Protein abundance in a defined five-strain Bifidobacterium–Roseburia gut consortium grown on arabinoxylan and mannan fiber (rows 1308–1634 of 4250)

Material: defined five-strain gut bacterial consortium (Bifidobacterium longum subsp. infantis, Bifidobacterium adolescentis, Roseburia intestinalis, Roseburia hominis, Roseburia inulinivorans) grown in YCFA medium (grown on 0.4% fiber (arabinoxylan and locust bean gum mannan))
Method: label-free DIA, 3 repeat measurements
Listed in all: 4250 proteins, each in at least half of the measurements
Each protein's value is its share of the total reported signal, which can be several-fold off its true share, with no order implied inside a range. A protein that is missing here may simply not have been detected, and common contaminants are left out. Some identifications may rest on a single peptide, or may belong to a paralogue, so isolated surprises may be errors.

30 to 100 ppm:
Conjugal transfer protein (A0AAQ2UDK5)
Aconitate hydratase (acn) from Bifidobacterium adolescentis
Adenylate kinase (adk) from Bifidobacterium longum
Alpha-galactosidase (agaA_1)
Allantoinase (allB)
BsuBI/PstI restriction endonuclease domain protein (aplIR)
Stage 0 sporulation protein A homolog (arcB_2)
Arginine repressor (argR)
3-phosphoshikimate 1-carboxyvinyltransferase (aroA)
3-dehydroquinate dehydratase (aroD)
Shikimate dehydrogenase (NADP(+)) (aroE)
ATP synthase subunit alpha (atpA) from Bifidobacterium longum
DUF349 domain-containing protein (BAD_0574) from Bifidobacterium adolescentis
Helicase (BAD_0913) from Bifidobacterium adolescentis
Beta-glucosidase (BAD_1287) from Bifidobacterium adolescentis
ABC transporter, ATP-binding protein (bceA)
PTS system beta-glucoside-specific EIIBCA component (bglF)
Phosphoenolpyruvate-protein phosphotransferase (Blon_0178) from Bifidobacterium longum
ROK family protein (Blon_0725) from Bifidobacterium longum
ATP-binding protein (Blon_0772) from Bifidobacterium longum
Uncharacterized protein (Blon_1050) from Bifidobacterium longum
Probable transcriptional regulatory protein Blon_1155/BLIJ_1182 (Blon_1155) from Bifidobacterium longum
SMF family protein (Blon_1229) from Bifidobacterium longum
Formate acetyltransferase (Blon_1715) from Bifidobacterium longum
Secreted protein (Blon_1768) from Bifidobacterium longum
Biotin/lipoate A/B protein ligase (Blon_2069) from Bifidobacterium longum
Putative regulatory protein, FmdB family (Blon_2261) from Bifidobacterium longum
Beta-galactosidase (Blon_2334) from Bifidobacterium longum
Dihydrodipicolinate synthetase (Blon_2338) from Bifidobacterium longum
Short-chain dehydrogenase/reductase SDR (Blon_2339) from Bifidobacterium longum
Murein transglycosylase (C0FQQ2)
ABC transporter ATP-binding protein YknY (C7GG97)
CRISPR-associated endonuclease Cas9 (cas9)
CdaA regulatory protein CdaR (cdaR_2)
Precorrin-4 C(11)-methyltransferase (cobM)
Transcriptional regulator DauR (dauR)
DNA (cytosine-5-)-methyltransferase (dcm)
DNA primase (dnaG_4)
DNA polymerase III subunit delta' (dnaX_2)
ABC transporter, substrate-binding protein, family 5 (dppE)
1-deoxy-D-xylulose 5-phosphate reductoisomerase (dxr)
Energy-coupling factor transporter ATP-binding protein EcfA2 (ecfA2_2)
3-dehydroquinate synthase (egsA)
Beta-lactamase (estB_1)
Probable fatty acid synthase Fas (fas) from Bifidobacterium adolescentis
Fructose-1,6-bisphosphatase class 3 (fbp)
Flagellar basal body rod protein FlgB (flgB)
Flagellar motor switch protein FliM (fliM)
Flagellar biosynthetic protein FliU (fliU_2)
Ribosome-recycling factor (frr) from Bifidobacterium longum
Cyclic-di-AMP phosphodiesterase GdpP (gdpP_1)
Glycogen operon protein GlgX (glgX_1)
Guanylate kinase (gmk)
2,3-bisphosphoglycerate-dependent phosphoglycerate mutase (gpm) from Bifidobacterium adolescentis
2,3-bisphosphoglycerate-dependent phosphoglycerate mutase (gpmA_1)
2,3-bisphosphoglycerate-dependent phosphoglycerate mutase (gpmA_2)
Guanine deaminase (guaD)
DNA topoisomerase (ATP-hydrolyzing) (gyrA_2)
Hydroxylamine reductase (hcp)
Oxygen-independent coproporphyrinogen-III oxidase-like protein HemZ (hemZ)
Imidazole glycerol phosphate synthase subunit HisF (hisF_3)
Histidinol-phosphatase (hisK)
site-specific DNA-methyltransferase (adenine-specific) (hsdM)
Hydrolase, NUDIX family (idi)
Translation initiation factor IF-1 (infA) from Bifidobacterium adolescentis
2-dehydro-3-deoxygluconokinase (kdgK_2)
Transcriptional regulator KdgR (kdgR)
Chondroitin synthase (kfoC)
beta-galactosidase (lacZ_1)
Lipopolysaccharide assembly protein B (lapB)
L-lactate dehydrogenase (ldh) from Bifidobacterium longum
Signal peptidase I (lepB)
2-isopropylmalate synthase (leuA)
3-isopropylmalate dehydratase large subunit (leuC)
LexA repressor (lexA)
Lon protease (lon)
Lon protease (lon1)
Methyl-accepting chemotaxis protein 2 (mcp2)
Methyl-accepting chemotaxis protein 3 (mcp3)
Cache domain protein (mcpC_1)
Methionine--tRNA ligase (metG_2)
Methionine synthase (metH)
D-galactose-binding periplasmic protein (mglB_3)
Flavoprotein family protein (mnmG_1)
Ribosomal RNA small subunit methyltransferase H (mraW)
ABC transporter, ATP-binding protein (msbA_3)
UDP-N-acetyl-alpha-D-muramoyl-L-alanyl-L-glutamate epimerase (murL)
DNA mismatch repair protein MutL (mutL_2)
Glucosamine-6-phosphate deaminase (nagB)
beta-N-acetylhexosaminidase (nagZ)
FMN reductase (nfrA2)
HTH domain protein (niaR)
Endonuclease III (nth)
ABC transporter, ATP-binding protein (opuBA_2)
Penicillin-binding protein A (pbpA)
Methyl-accepting chemotaxis protein PctC (pctC)
Peptidoglycan-N-acetylmuramic acid deacetylase PdaA (pdaA_1)
Dipeptidase (pepD_1)
Formate acetyltransferase (pfl) from Bifidobacterium adolescentis
Glucose-6-phosphate isomerase (pgi) from Bifidobacterium longum
Bifunctional chorismate mutase/prephenate dehydratase (pheA)
histidine kinase (phoR_3)
DNA polymerase III PolC-type (polC_1)
Glutamate 5-kinase (proB)
Putative xanthine dehydrogenase accessory protein XdhC (pucA)
N5-carboxyaminoimidazole ribonucleotide mutase (purE_2)
Phosphoribosylglycinamide formyltransferase (purN)
Phosphoribosylformylglycinamidine synthase (purQ_purL) from Bifidobacterium adolescentis
Orotate phosphoribosyltransferase (pyrE)
CTP synthase (pyrG) from Bifidobacterium longum
DNA repair protein RadA (radA_1)
DNA repair protein RecN (recN)
Recombination protein RecR (recR)
ATP-dependent RNA helicase CshA (RHOM_00565)
Methyl-accepting chemotaxis protein (RHOM_01345)
G5 domain-containing protein (RHOM_01425)
Aminotransferase (RHOM_01440)
Putative oxidoreductase protein (RHOM_02360)
RidA family protein (RHOM_02555)
Carbohydrate ABC transporter substrate-binding protein (RHOM_03330)
Alpha/beta hydrolase (RHOM_03955)
Metal-dependent carboxypeptidase (RHOM_04240)
Alpha-1,4 glucan phosphorylase (RHOM_04270)
ABC transporter (RHOM_04505)
ATPase AAA-2 (RHOM_04780)
Uncharacterized protein (RHOM_04960)
Saccharopine dehydrogenase (RHOM_05380)
Acyl-CoA thioesterase I-like protein (RHOM_05745)
Arabinofuranosidase (RHOM_05750)
Phosphoenolpyruvate-protein phosphotransferase (RHOM_05885)
FAD dependent oxidoreductase (RHOM_06100)
Preprotein translocase subunit YajC (RHOM_06205)
Zn-dependent peptidase, insulinase family protein (RHOM_06260)
Sugars ABC transporter substrate-binding protein (RHOM_06615)
ABC transporter domain-containing protein (RHOM_06740)
Catalase (RHOM_06885)
Flagellar motor switch protein (RHOM_07010)
YicC family protein (RHOM_07335)
Fe-S oxidoreductase (RHOM_07460)
CRM domain-containing protein (RHOM_07555)
Pyridoxal phosphate homeostasis protein (RHOM_07635)
Elongation factor G (RHOM_07910)
Citrate synthase (RHOM_07980)
Purine-binding chemotaxis protein CheW (RHOM_08110)
Methyl-accepting chemotaxis protein (MCP) (RHOM_08115)
Cell division protein ZapA (RHOM_08280)
Pyruvate carboxylase subunit B (RHOM_08415)
Aspartate-semialdehyde dehydrogenase (RHOM_08590)
ABC transporter related protein (RHOM_08645)
Uncharacterized protein (RHOM_08860)
Putative exonuclease of the beta-lactamase fold involved in RNA processing (RHOM_09160)
Electron transfer flavoprotein alpha subunit (RHOM_09535)
Malate dehydrogenase (Oxaloacetate-decarboxylating) (RHOM_09600)
Peptidase, M24 family protein (RHOM_09960)
DUF1490 domain-containing protein (RHOM_10180)
DUF4366 domain-containing protein (RHOM_10900)
Uncharacterized protein (RHOM_10965)
Extracellular solute-binding protein family 1 (RHOM_10985)
ABC-type transport system, involved in lipoprotein release, permease component (RHOM_11010)
Efflux transporter, RND family, MFP subunit (RHOM_11020)
Cystathionine gamma-synthase (RHOM_11110)
RNA binding S1 domain protein (RHOM_11165)
4Fe-4S ferredoxin, iron-sulfur binding protein (RHOM_11350)
Polyphosphate:AMP phosphotransferase (RHOM_11555)
Aminotransferase (RHOM_11880)
DegT/DnrJ/EryC1/StrS aminotransferase (RHOM_12080)
DUF3048 domain-containing protein (RHOM_12090)
Cell wall hydrolase/autolysin (RHOM_12160)
N-acetylmuramidase/lysin (RHOM_12165)
Acyltransferase (RHOM_12195)
Glycosyl transferase, family 8 (RHOM_12200)
A-glycosyltransferase (RHOM_12300)
Putative transferase (RHOM_12310)
dTDP-4-dehydrorhamnose reductase (RHOM_12385)
Methyl-accepting chemotaxis sensory transducer (RHOM_12785)
Hydrogenase accessory protein HypB2 (RHOM_12900)
GatB/YqeY domain-containing protein (RHOM_13095)
Putative SAM-dependent methyltransferase (RHOM_13805)
Butyryl-CoA:acetate CoA-transferase (RHOM_13820)
Antitoxin (RHOM_13955)
Chromosome partitioning ATPase (RHOM_13970)
Phospho-2-dehydro-3-deoxyheptonate aldolase (RHOM_14285)
Trk system potassium uptake protein TrkA (RHOM_14630)
DUF1016 domain-containing protein (RHOM_15350)
Membrane protease subunit, stomatin/prohibitin-like protein (RHOM_15705)
AAA+ ATPase domain-containing protein (RHOM_15870)
Phosphonates import ATP-binding protein PhnC (RHOM_15965)
Uncharacterized protein (RHOM_16205)
Peptidase T (RHOM_16760)
Sporulation initiation inhibitor protein Soj (RHOM_16870)
Riboflavin biosynthesis protein (ribF)
Serine/threonine protein phosphatase (RIL182_00128)
Prevent-host-death family protein (RIL182_00179)
ABC transporter, solute-binding protein (RIL182_00239)
DUF1349 domain-containing protein (RIL182_00270)
Uncharacterized protein (RIL182_00293)
Uncharacterized protein (RIL182_00348)
Uncharacterized protein (RIL182_00367)
MOSC domain-containing protein (RIL182_00400)
Flagellar protein FlgJ N-terminal domain-containing protein (RIL182_00732)
Glycosyltransferase 2-like domain-containing protein (RIL182_00764)
Glycosyltransferase RgtA/B/C/D-like domain-containing protein (RIL182_00800)
Alcohol acetyltransferase (RIL182_00911)
4Fe-4S binding domain protein (RIL182_00952)
ErfK/YbiS/YcfS/YnhG (RIL182_00955)
HTH cro/C1-type domain-containing protein (RIL182_00956)
DNA-binding helix-turn-helix protein (RIL182_01030)
Uncharacterized protein (RIL182_01075)
Monoacylglycerol lipase (RIL182_01081)
DUF1700 domain-containing protein (RIL182_01085)
DUF4097 domain-containing protein (RIL182_01086)
Bifunctional phosphatase/peptidyl-prolyl cis-trans isomerase (RIL182_01165)
Transposase (RIL182_01219)
SGNH hydrolase-type esterase domain-containing protein (RIL182_01252)
Uncharacterized protein (RIL182_01327)
Uncharacterized protein (RIL182_01457)
AAA+ ATPase domain-containing protein (RIL182_01483)
Uncharacterized protein (RIL182_01491)
HPt domain-containing protein (RIL182_01546)
Uncharacterized protein (RIL182_01603)
ABC transporter substrate binding protein (RIL182_01609)
Pyridoxamine 5'-phosphate oxidase family protein (RIL182_01779)
HD domain-containing protein (RIL182_01781)
S4 domain protein (RIL182_01926)
Ferredoxin--NADP reductase (RIL182_01950)
ATPase AAA-type core domain-containing protein (RIL182_01998)
PHP domain protein (RIL182_02135)
Fatty acid kinase subunit A-like middle domain-containing protein (RIL182_02168)
N-acetyltransferase domain-containing protein (RIL182_02169)
Uncharacterized protein (RIL182_02173)
Outer membrane protein Omp38 (RIL182_02195)
DUF2974 domain-containing protein (RIL182_02330)
Stress responsive A/B barrel domain protein (RIL182_02371)
TraG P-loop domain-containing protein (RIL182_02435)
Uncharacterized protein (RIL182_02756)
Transposase (putative) YhgA-like domain-containing protein (RIL182_02865)
Nitroreductase domain-containing protein (RIL182_02974)
ABC transporter permease (RIL182_03009)
PIN-like domain-containing protein (RIL182_03097)
Uncharacterized protein (RIL182_03243)
Uncharacterized protein (RIL182_03318)
DnaB/C C-terminal domain-containing protein (RIL182_03477)
HAD hydrolase, family IA, variant 3 (RIL182_03616)
Adenine deaminase (RIL182_03648)
WbqC-like protein (RIL182_03687)
Deacetylase PdaC domain-containing protein (RIL182_03780)
Tetratricopeptide repeat protein (RIL182_03904)
Uncharacterized protein (RIL182_03911)
DUF327 domain-containing protein (RIL182_04048)
AbiEi antitoxin N-terminal domain-containing protein (RIL182_04053)
non-reducing end alpha-L-arabinofuranosidase (RIL182_04087)
ABC transporter, solute-binding protein (RIL182_04105)
Uncharacterized protein (RIL182_04141)
Ribosomal protein S12 methylthiotransferase RimO (rimO_2)
Pseudouridine synthase (rluD_1)
Ion-translocating oxidoreductase complex subunit G (rnfG)
Ribonuclease H (rnhA)
bis(5'-nucleosyl)-tetraphosphatase (symmetrical) (rny_2)
Putative transposase (ROSEINA2194_00113)
Stage 0 sporulation protein A homolog (rpfG_5)
Large ribosomal subunit protein uL1 (rplA) from Bifidobacterium longum
Large ribosomal subunit protein uL23 (rplW) from Bifidobacterium longum
Large ribosomal subunit protein uL24 (rplX) from Bifidobacterium longum
DNA-directed RNA polymerase subunit beta' (rpoC) from Bifidobacterium longum
Small ribosomal subunit protein uS11 (rpsK) from Bifidobacterium adolescentis
Small ribosomal subunit protein uS13 (rpsM) from Bifidobacterium longum
Small ribosomal subunit protein uS15 (rpsO) from Bifidobacterium longum
Small ribosomal subunit protein uS19 (rpsS) from Bifidobacterium longum
Rqc2 homolog RqcH (rqcH)
Ribosomal RNA small subunit methyltransferase F (rsmF)
Holliday junction branch migration complex subunit RuvA (ruvA)
Holliday junction branch migration complex subunit RuvA (ruvA) from Bifidobacterium adolescentis
Segregation and condensation protein B (scpB)
L-serine deaminase (sdhB)
Protein translocase subunit SecE (secE)
Cell division protein SepF (sepF)
Cell division protein SepF (sepF) from Bifidobacterium adolescentis
SkfA peptide export ATP-binding protein SkfE (skfE)
Chromosome partition protein Smc (smc)
Arginine decarboxylase (speA_1)
DNA translocase SpoIIIE (spoIIIE)
Stage 0 sporulation protein A homolog (srrA_1)
Stage 0 sporulation protein A homolog (srrA_5)
Inositol-1-monophosphatase (suhB)
ABC transporter, ATP-binding protein (tagH_1)
Stage 0 sporulation protein A homolog (tcrA)
Thiamine-phosphate synthase (thiE)
Thiamine biosynthesis protein ThiH (thiH)
Transketolase (tkt)
Thymidylate kinase (tmk)
DNA topoisomerase (topB_2)
DNA topoisomerase (topB_4)
Methyl-accepting chemotaxis protein III (trg)
Trk system potassium uptake protein TrkA (trkA)
tRNA pseudouridine synthase B (truB)
Rhodanese-like protein (ttcA_3)
Prephenate dehydrogenase (tyrA)
UvrABC system protein C (uvrC)
Altronate dehydratase (uxaA)
DegT/DnrJ/EryC1/StrS aminotransferase family protein (vioA)
Tyrosine recombinase XerC (xerD_1)
Exodeoxyribonuclease 7 small subunit (xseB)
Endoribonuclease YbeY (ybeY)
ABC transporter ATP-binding protein YbiT (ybiT_1)
Glycosyl hydrolase, family 18 (ydhD)
ABC transporter, permease protein (yecS)
Stage 0 sporulation protein A homolog (yesS)
tRNA1(Val) (Adenine(37)-N6)-methyltransferase (yfiC_2)
5'-nucleotidase, C-terminal domain protein (yfkN_1)
HTH-type transcriptional regulator YfmP (yfmP)
HAD hydrolase, family IA, variant 3 (yfnB)
Acetyltransferase YpeA (ypeA)
Unsaturated rhamnogalacturonyl hydrolase YteR (yteR)
Lipid kinase YtlR (ytlR)
GTP pyrophosphokinase YwaC (ywaC_3)
Cof-like hydrolase (ywpJ)

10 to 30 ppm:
Peptidyl-prolyl cis-trans isomerase (Blon_1777) from Bifidobacterium longum
Beta-lactamase (estB_3)
Homoserine O-acetyltransferase (metAA)
ArsR family transcriptional regulator (RHOM_12100)
NAD-dependent glycerol-3-phosphate dehydrogenase domain protein (RIL182_00013)
Selenium-dependent molybdenum hydroxylase system protein, YqeB family (RIL182_00397)
Fibronectin type III domain protein (RIL182_02929)
Flagellar biosynthesis protein FlgM (RIL182_03511)
ABC transporter, solute-binding protein (RIL182_03963)
tRNA pseudouridine synthase A (truA_2)
histidine kinase (walK_2)